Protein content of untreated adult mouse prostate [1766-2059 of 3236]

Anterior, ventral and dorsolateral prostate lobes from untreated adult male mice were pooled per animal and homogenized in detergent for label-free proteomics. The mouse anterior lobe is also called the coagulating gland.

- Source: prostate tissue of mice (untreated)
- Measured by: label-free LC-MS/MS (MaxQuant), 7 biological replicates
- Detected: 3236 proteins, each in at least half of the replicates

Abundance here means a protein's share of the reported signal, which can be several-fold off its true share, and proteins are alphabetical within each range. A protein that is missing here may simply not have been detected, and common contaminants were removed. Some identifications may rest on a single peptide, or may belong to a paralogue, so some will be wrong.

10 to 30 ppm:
symbol	description
A4galt	Lactosylceramide 4-alpha-galactosyltransferase
Aak1	AP2-associated protein kinase 1
Abcf1	ATP-binding cassette sub-family F member 1
Abraxas2	BRISC complex subunit Abraxas 2
Acad10	Acyl-CoA dehydrogenase family member 10
Acsl3	Fatty acid CoA ligase Acsl3
Acsl4	Long-chain-fatty-acid--CoA ligase 4
Actl6a	Actin-like protein 6A
Adam10	Disintegrin and metalloproteinase domain-containing protein 10
Adprs	ADP-ribosylhydrolase ARH3
Adrm1	Proteasomal ubiquitin receptor ADRM1
Agpat3	1-acyl-sn-glycerol-3-phosphate acyltransferase gamma
Aip	AH receptor-interacting protein
Akr1b8	Aldose reductase-related protein 2
Amdhd2	N-acetylglucosamine-6-phosphate deacetylase
Aoc1	Diamine oxidase [copper-containing]
Ap2a1	AP-2 complex subunit alpha-1
Apool	MICOS complex subunit Mic27
Arfgap2	ADP-ribosylation factor GTPase-activating protein 2
Arl2	ADP-ribosylation factor-like protein 2
Arl8a	ADP-ribosylation factor-like protein 8A
Arpin	Arpin
Atad3a	ATPase family AAA domain-containing protein 3A
Atp2c1	Calcium-transporting ATPase type 2C member 1
Atp6v0a1	V-type proton ATPase 116 kDa subunit a 1
Atp6v0d1	V-type proton ATPase subunit d 1
Atp6v1c1	V-type proton ATPase subunit C 1
Atp6v1c2	V-type proton ATPase subunit C 2
Atp6v1d	V-type proton ATPase subunit D
Atp6v1h	V-type proton ATPase subunit H
Atxn10	Ataxin-10
Bag6	Large proline-rich protein BAG6
Bcam	Basal cell adhesion molecule
Bckdhb	2-oxoisovalerate dehydrogenase subunit beta, mitochondrial
Bcl2l14	Apoptosis facilitator Bcl-2-like protein 14
Bclaf1	Bcl-2-associated transcription factor 1
Bzw2	eIF5-mimic protein 1
Capn2	Calpain-2 catalytic subunit
Ccar2	Cell cycle and apoptosis regulator protein 2
Ccdc6	Coiled-coil domain-containing protein 6
Ccz1	Vacuolar fusion protein CCZ1 homolog
Cd34	Hematopoietic progenitor cell antigen CD34
Cd36	Platelet glycoprotein 4
Cd47	Leukocyte surface antigen CD47
Cd82	CD82 antigen
Cdh13	Cadherin-13
Cdk5	Cyclin-dependent kinase 5
Cds2	Phosphatidate cytidylyltransferase 2
Ciao2b	Cytosolic iron-sulfur assembly component 2B
Cirbp	Cold-inducible RNA-binding protein
Coa6	Cytochrome c oxidase assembly factor 6 homolog
Cog4	Conserved oligomeric Golgi complex subunit 4
Cog7	Conserved oligomeric Golgi complex subunit 7
Col18a1	Collagen alpha-1(XVIII) chain
Coro2a	Coronin-2A
Cpped1	Serine/threonine-protein phosphatase CPPED1
Cpq	Carboxypeptidase Q
Cpt1a	Carnitine O-palmitoyltransferase 1, liver isoform
Cpt2	Carnitine O-palmitoyltransferase 2, mitochondrial
Crkl	Crk-like protein
Csnk1a1	Casein kinase I isoform alpha
Cth	Cystathionine gamma-lyase
Cyb5r1	NADH-cytochrome b5 reductase 1
Cybc1	Cytochrome b-245 chaperone 1
Dap	Death-associated protein 1
Dctn4	Dynactin subunit 4
Dcun1d1	DCN1-like protein 1
Ddi2	Protein DDI1 homolog 2
Dguok	Deoxyguanosine kinase, mitochondrial
Dlg1	Disks large homolog 1
Dnajb6	DnaJ homolog subfamily B member 6
Dnajc7	DnaJ homolog subfamily C member 7
Dnm1l	Dynamin-1-like protein
Drap1	Dr1-associated corepressor
Ecpas	Proteasome adapter and scaffold protein ECM29
Eea1	Early endosome antigen 1
Eef1e1	Eukaryotic translation elongation factor 1 epsilon-1
Efl1	Elongation factor-like GTPase 1
Eftud2	116 kDa U5 small nuclear ribonucleoprotein component
Eif2b4	Translation initiation factor eIF2B subunit delta
Eif4ebp2	Eukaryotic translation initiation factor 4E-binding protein 2
Eif4g2	Eukaryotic translation initiation factor 4 gamma 2
Eif5b	Eukaryotic translation initiation factor 5B
Eif6	Eukaryotic translation initiation factor 6
Emc1	ER membrane protein complex subunit 1
Emc3	ER membrane protein complex subunit 3
Emc8	ER membrane protein complex subunit 8
Emd	Emerin
Eml1	Echinoderm microtubule-associated protein-like 1
Endod1	Endonuclease domain-containing 1 protein
Enoph1	Enolase-phosphatase E1
Erlec1	Endoplasmic reticulum lectin 1
Esyt2	Extended synaptotagmin-2
F13a1	Coagulation factor XIII A chain
Fah	Fumarylacetoacetase
Fam114a1	Protein Noxp20
FAM120A	Constitutive coactivator of PPAR-gamma-like protein 1
Fam20b	Glycosaminoglycan xylosylkinase
Fam98b	Protein FAM98B
Fmod	Fibromodulin
Fn1	Fibronectin
G3bp1	Ras GTPase-activating protein-binding protein 1
Gba1	Lysosomal acid glucosylceramidase
Gcn1	Stalled ribosome sensor GCN1
Gmps	GMP synthase [glutamine-hydrolyzing]
Gns	N-acetylglucosamine-6-sulfatase
Golga5	Golgin subfamily A member 5
Gphn	Gephyrin
Gpld1	Phosphatidylinositol-glycan-specific phospholipase D
Gtf2a1	Transcription initiation factor IIA subunit 1
H2-K1	H-2 class I histocompatibility antigen, K-B alpha chain
H2ax	Histone H2AX
Hdhd2	Haloacid dehalogenase-like hydrolase domain-containing protein 2
Hexb	Beta-hexosaminidase subunit beta
Hmgb3	High mobility group protein B3
Hmgcs2	Hydroxymethylglutaryl-CoA synthase, mitochondrial
Hnrnpul1	Heterogeneous nuclear ribonucleoprotein U-like protein 1
Hpgd	15-hydroxyprostaglandin dehydrogenase [NAD(+)]
Hsbp1	Heat shock factor-binding protein 1
Hspb8	Heat shock protein beta-8
Idh3g	Isocitrate dehydrogenase [NAD] subunit gamma 1, mitochondrial
Ifi30	Gamma-interferon-inducible lysosomal thiol reductase
Ighm	Immunoglobulin heavy constant mu
Igkv5-48	Immunoglobulin kappa variable 5-48
Il9r	Interleukin-9 receptor
Inpp1	Inositol polyphosphate 1-phosphatase
Ipo7	Importin-7
Isyna1	Inositol-3-phosphate synthase 1
Itga1	Integrin alpha-1
Kdsr	3-ketodihydrosphingosine reductase
Kpna4	Importin subunit alpha-3
Kyat3	Kynurenine--oxoglutarate transaminase 3
Lama4	Laminin subunit alpha-4
Lancl1	Glutathione S-transferase LANCL1
Larp4	La-related protein 4
Letm1	Mitochondrial proton/calcium exchanger protein
Lgals3bp	Galectin-3-binding protein
Lpcat3	Lysophospholipid acyltransferase 5
Lrrfip2	Leucine-rich repeat flightless-interacting protein 2
Lsm4	U6 snRNA-associated Sm-like protein LSm4
Lsm6	U6 snRNA-associated Sm-like protein LSm6
Ly6e	Lymphocyte antigen 6E
Lyz2	Lysozyme C-2
Maoa	Amine oxidase [flavin-containing] A
Maob	Amine oxidase [flavin-containing] B
Map2k1	Dual specificity mitogen-activated protein kinase kinase 1
Map6	Microtubule-associated protein 6
Mapk11	Mitogen-activated protein kinase 11
Mapk15	Mitogen-activated protein kinase 15
Mbnl1	Muscleblind-like protein 1
Mcam	Cell surface glycoprotein MUC18
Me1	NADP-dependent malic enzyme
Mgat2	Alpha-1,6-mannosyl-glycoprotein 2-beta-N-acetylglucosaminyltransferase
Mmgt1	ER membrane protein complex subunit 5
Mob1a	MOB kinase activator 1A
Mob4	MOB-like protein phocein
Mrpl43	Large ribosomal subunit protein mL43
Mtch1	Mitochondrial carrier homolog 1
Mybbp1a	Myb-binding protein 1A
Nagk	N-acetyl-D-glucosamine kinase
Nceh1	Neutral cholesterol ester hydrolase 1
Ncln	BOS complex subunit NCLN
Ncstn	Nicastrin
Ndufa3	NADH dehydrogenase [ubiquinone] 1 alpha subcomplex subunit 3
Ndufb6	NADH dehydrogenase [ubiquinone] 1 beta subcomplex subunit 6
Ndufs8	NADH dehydrogenase [ubiquinone] iron-sulfur protein 8, mitochondrial
Nefl	Neurofilament light polypeptide
Nfia	Nuclear factor 1 A-type
Nfs1	Cysteine desulfurase
Niban2	Protein Niban 2
Nid2	Nidogen-2
Nif3l1	NIF3-like protein 1
Nipsnap3b	Protein NipSnap homolog 3B
Nomo1	BOS complex subunit NOMO1
Nptn	Neuroplastin
Nqo2	Ribosyldihydronicotinamide dehydrogenase [quinone]
Numa1	Nuclear mitotic apparatus protein 1
Nxn	Nucleoredoxin
Opa1	Dynamin-like GTPase OPA1, mitochondrial
Ormdl3	ORM1-like protein 3
P2rx4	P2X purinoceptor 4
Pacsin3	Protein kinase C and casein kinase II substrate protein 3
Parp1	Poly [ADP-ribose] polymerase 1
Pcnp	PEST proteolytic signal-containing nuclear protein
Pdlim1	PDZ and LIM domain protein 1
Pelp1	Proline-, glutamic acid- and leucine-rich protein 1
Pfas	Phosphoribosylformylglycinamidine synthase
Pfdn2	Prefoldin subunit 2
Picalm	Phosphatidylinositol-binding clathrin assembly protein
Pin4	Peptidyl-prolyl cis-trans isomerase NIMA-interacting 4
Plbd2	Putative phospholipase B-like 2
Pld3	5'-3' exonuclease PLD3
Plscr1	Phospholipid scramblase 1
Pmpcb	Mitochondrial-processing peptidase subunit beta
Poglut1	Protein O-glucosyltransferase 1
Ppa2	Inorganic pyrophosphatase 2, mitochondrial
Ppif	Peptidyl-prolyl cis-trans isomerase F, mitochondrial
Ppm1a	Protein phosphatase 1A
Ppm1g	Protein phosphatase 1G
Ppox	Protoporphyrinogen oxidase
Ppp2ca	Serine/threonine-protein phosphatase 2A catalytic subunit alpha isoform
Prkra	Interferon-inducible double-stranded RNA-dependent protein kinase activator A
Prom1	Prominin-1
Prorsd1	Prolyl-tRNA synthetase associated domain-containing protein 1
Prpsap1	Phosphoribosyl pyrophosphate synthase-associated protein 1
Prr15	Proline-rich protein 15
Psmf1	Proteasome inhibitor PI31 subunit
Ptp4a2	Protein tyrosine phosphatase type IVA 2
Pts	6-pyruvoyl tetrahydrobiopterin synthase
Rab27b	Ras-related protein Rab-27B
Rab35	Ras-related protein Rab-35
Rab3a	Ras-related protein Rab-3A
Rae1	mRNA export factor
Ralb	Ras-related protein Ral-B
Rdh11	Retinol dehydrogenase 11
Rnaset2b	Ribonuclease T2-B
Rpl37	Large ribosomal subunit protein eL37
Rtn4	Reticulon-4
Sae1	SUMO-activating enzyme subunit 1
Safb	Scaffold attachment factor B1
Samm50	Sorting and assembly machinery component 50 homolog
Scamp2	Secretory carrier-associated membrane protein 2
Scamp3	Secretory carrier-associated membrane protein 3
Scarb2	Lysosome membrane protein 2
Sec62	Translocation protein SEC62
Sephs1	Selenide, water dikinase 1
Sepsecs	O-phosphoseryl-tRNA(Sec) selenium transferase
Sf3a3	Splicing factor 3A subunit 3
Sf3b1	Splicing factor 3B subunit 1
Sf3b5	Splicing factor 3B subunit 5
Sf3b6	Splicing factor 3B subunit 6
Sgpl1	Sphingosine-1-phosphate lyase 1
Sh3gl1	Endophilin-A2
Sh3glb1	Endophilin-B1
Shpk	Sedoheptulokinase
Slc30a7	Zinc transporter 7
Slc35b2	Adenosine 3'-phospho 5'-phosphosulfate transporter 1
Slc4a1	Band 3 anion transport protein
Smap1	Stromal membrane-associated protein 1
Smarcc2	SWI/SNF complex subunit SMARCC2
Snrnp200	U5 small nuclear ribonucleoprotein 200 kDa helicase
Sntb2	Beta-2-syntrophin
Snx9	Sorting nexin-9
Spinkl	Serine protease inhibitor kazal-like protein, minor form
Src	Proto-oncogene tyrosine-protein kinase Src
Srsf4	Serine/arginine-rich splicing factor 4
Stub1	E3 ubiquitin-protein ligase CHIP
Stx4	Syntaxin-4
Stx8	Syntaxin-8
Stxbp2	Syntaxin-binding protein 2
Sumo3	Small ubiquitin-related modifier 3
Syvn1	E3 ubiquitin-protein ligase synoviolin
Tgoln1	Trans-Golgi network integral membrane protein 1
Thoc7	THO complex subunit 7 homolog
Tial1	Nucleolysin TIAR
Timm23	Mitochondrial import inner membrane translocase subunit Tim23
Timm44	Mitochondrial import inner membrane translocase subunit TIM44
Tinagl1	Tubulointerstitial nephritis antigen-like
Tmed1	Transmembrane emp24 domain-containing protein 1
Tmem160	Transmembrane protein 160
Tmem205	Transmembrane protein 205
Tmem263	Transmembrane protein 263
Tmem43	Transmembrane protein 43
Tmem87a	Transmembrane protein 87A
Tmx1	Thioredoxin-related transmembrane protein 1
Tnpo1	Transportin-1
Tor1aip1	Torsin-1A-interacting protein 1
Tpr	Nucleoprotein TPR
Trabd	TraB domain-containing protein
Triap1	TP53-regulated inhibitor of apoptosis 1
Trnt1	CCA tRNA nucleotidyltransferase 1, mitochondrial
Tspan13	Tetraspanin-13
Tspan15	Tetraspanin-15
Tubb6	Tubulin beta-6 chain
Uap1l1	UDP-N-acetylhexosamine pyrophosphorylase-like protein 1
Uba2	SUMO-activating enzyme subunit 2
Uba3	NEDD8-activating enzyme E1 catalytic subunit
Ube2z	Ubiquitin-conjugating enzyme E2 Z
Ubfd1	Ubiquitin domain-containing protein UBFD1
Urod	Uroporphyrinogen decarboxylase
Use1	Vesicle transport protein USE1
Vasp	Vasodilator-stimulated phosphoprotein
Vps25	Vacuolar protein-sorting-associated protein 25
Vps37c	Vacuolar protein sorting-associated protein 37C
Vwa1	von Willebrand factor A domain-containing protein 1
Wdr82	WD repeat-containing protein 82
Ybx3	Y-box-binding protein 3
Yif1a	Protein YIF1A
Yipf4	Protein YIPF4
Ythdf3	YTH domain-containing family protein 3
Zbtb8os	Protein archease
Zmpste24	CAAX prenyl protease 1 homolog
Znf207	BUB3-interacting and GLEBS motif-containing protein ZNF207
Zw10	Centromere/kinetochore protein zw10 homolog